# FRG1 (FSHD region 1) in Equus caballus

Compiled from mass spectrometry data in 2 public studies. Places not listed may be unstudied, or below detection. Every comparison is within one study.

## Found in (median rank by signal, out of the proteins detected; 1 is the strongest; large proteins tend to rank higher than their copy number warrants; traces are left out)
articular cartilage; no. 1800 of 3000 (1 study)
superficial digital flexor tendon; no. 2300 of 4600 (1 study)
common digital extensor tendon; no. 2200 of 3800 (1 study)
deep digital flexor tendon; no. 2500 of 3900 (1 study)